PA14_01970 Putative RND efflux transporter in Pseudomonas aeruginosa

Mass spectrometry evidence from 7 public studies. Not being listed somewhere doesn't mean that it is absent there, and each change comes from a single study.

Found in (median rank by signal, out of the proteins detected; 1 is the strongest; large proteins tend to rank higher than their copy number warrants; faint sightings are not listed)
pellicle biofilm  #600 of 1800 (1 study)
cultured cells  #1000 of 2700 (5 studies, 230 to 1600)

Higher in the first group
Pseudomonas aeruginosa PA14 liquid cultures; 6 h vs 1 h of growth: 1.9-fold (n=4)
Pseudomonas aeruginosa PA14 liquid cultures; 10 h vs 1 h of growth: 2-fold (n=4)

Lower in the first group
Pseudomonas aeruginosa UCBPP-PA14 cells in MOPS minimal medium; nutrient-replete growth vs 48 h nitrogen starvation: 3-fold (n=4)